== Homo sapiens CCDC177 Coiled-coil domain-containing protein 177 ==

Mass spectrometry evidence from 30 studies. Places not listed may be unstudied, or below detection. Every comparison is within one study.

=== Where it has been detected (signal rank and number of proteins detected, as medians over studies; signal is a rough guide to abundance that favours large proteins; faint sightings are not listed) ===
• CA1 region of hippocampus [no. 960 of 5300 (1 study)]
• entorhinal cortex [no. 970 of 4800 (1 study)]
• perirhinal cortex [no. 1100 of 4900 (1 study)]
• dentate gyrus [no. 1600 of 4900 (1 study)]
• prefrontal cortex [no. 2200 of 8500 (1 study)]
• hippocampus [no. 1800 of 4200 (3 studies, 1100 to 2600)]
• motor cortex [no. 1700 of 3000 (1 study)]
• white matter [no. 2600 of 6900 (1 study)]
• temporal cortex [no. 2400 of 5300 (1 study)]
• 2-cell embryo [no. 2700 of 6100 (1 study)]
• middle temporal gyrus [no. 2000 of 3200 (1 study)]
• germinal vesicle oocytes [no. 2800 of 6000 (1 study)]
• sensorimotor cortex [no. 2100 of 3200 (1 study)]
• cerebral cortex [no. 3100 of 5500 (4 studies, 2400 to 3600)]
• iPSC-derived cortical neurons [no. 3200 of 4600 (1 study)]
• induced neurons [no. 4600 of 8100 (2 studies, 4500 to 4700)]
• induced pluripotent stem cells [no. 5400 of 8800 (2 studies, 4300 to 6600)]
• cerebral organoids [no. 5200 of 7800 (1 study)]
• embryonic stem cells [no. 6000 of 9000 (1 study)]
• iPSC-derived dopaminergic neurons [no. 6100 of 8800 (1 study)]
• embryoid bodies [no. 6200 of 9000 (1 study)]

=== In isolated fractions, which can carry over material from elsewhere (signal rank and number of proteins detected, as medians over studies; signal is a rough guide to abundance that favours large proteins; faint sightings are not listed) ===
• cerebral cortex, synaptoneurosomes [no. 1300 of 5400 (1 study)]
• angular gyrus, sarkosyl-insoluble fraction [no. 1800 of 7500 (1 study)]

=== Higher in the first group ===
• 10-week cortical organoids differentiated from human induced pluripotent stem cells vs human induced pluripotent stem cells (UCLiOO017-A-1 line) | cortical organoids (IDMA medium) vs undifferentiated iPSCs | quantified only in IDMA organoid (n=3)
• human hiPSC-derived Ngn2-induced neurons vs human hiPSCs | Ngn2-induced neurons (18 days) vs hiPSCs | 8.6-fold (n=2)

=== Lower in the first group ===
• brain organoids derived from human induced pluripotent stem cells | prototypic OROV BeAn infection vs mock | 2.1-fold (n=3)
• human iPSC-derived (KOLF2.1J) neurons differentiated for 21 days | HSV-1 (MOI 1, 5 days) vs mock infection | 2.1-fold (n=3)
• human Ff-I01 iPSCs differentiated into hepatocyte-like cells in 2D culture | day 11 of differentiation vs day 0 iPSCs | 2.9-fold (n=3)
• human Ff-I01 iPSCs differentiated into hepatocyte-like cells in 2D culture | day 13 of differentiation vs day 0 iPSCs | 3.7-fold (n=3)

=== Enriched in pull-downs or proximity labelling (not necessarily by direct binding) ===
• anti-ubiquitin-pS65 and control IgG immunoprecipitates from frontal cortex of Alzheimer's disease patients | anti-pS65-Ub IP vs IgG isotype control IP | quantified only in pS65-Ub IP (n=5)

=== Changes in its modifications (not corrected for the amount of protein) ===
• S209 phosphorylation (Q9NQR7): human pluripotent stem cells differentiating into cerebral organoids | 1 day vs 0 min of differentiation | 1.5-fold higher (n=4)
• S209 phosphorylation (Q9NQR7): human pluripotent stem cells differentiating into cerebral organoids | 4 days vs 0 min of differentiation | 1.7-fold higher (n=4)
• S209 phosphorylation (Q9NQR7): human pluripotent stem cells differentiating into cerebral organoids | 8 days vs 0 min of differentiation | 1.4-fold higher (n=4)
• S424 phosphorylation (Q9NQR7): human pluripotent stem cells differentiating into cerebral organoids | 1 day vs 0 min of differentiation | 1.5-fold higher (n=4)
• S424 phosphorylation (Q9NQR7): human pluripotent stem cells differentiating into cerebral organoids | 4 days vs 0 min of differentiation | 1.6-fold higher (n=4)